**Urb2 (URB2 ribosome biogenesis homolog) in Rattus norvegicus**

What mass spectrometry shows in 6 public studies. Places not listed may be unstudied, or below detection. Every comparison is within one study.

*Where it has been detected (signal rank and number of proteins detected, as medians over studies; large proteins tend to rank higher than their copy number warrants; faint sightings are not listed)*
• heart primordium — no. 2300 of 7200 (1 study)
• oligodendrocyte precursor cells — no. 2100 of 3400 (1 study)
• RCS cells — no. 2100 of 3400 (1 study)
• primitive heart tube — no. 3200 of 7100 (1 study)
• spermatocytes — no. 2900 of 4300 (1 study)
• INS-1E cells — no. 4500 of 10000 (1 study)
• R28 cells — no. 2900 of 4200 (1 study)

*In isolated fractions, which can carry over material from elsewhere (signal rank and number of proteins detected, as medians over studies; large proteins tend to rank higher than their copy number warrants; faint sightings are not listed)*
• INS-1E cells, nucleus — no. 770 of 9300 (1 study)

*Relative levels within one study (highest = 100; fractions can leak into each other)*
• fractions of INS-1E cells: nucleus 100, whole 5, membranes 3

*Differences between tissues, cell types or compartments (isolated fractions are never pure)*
• membrane fraction vs total lysate [Rattus norvegicus INS-1E cells]: 2x lower (n=3)
• nucleus vs total lysate [Rattus norvegicus INS-1E cells]: 18x higher (n=3)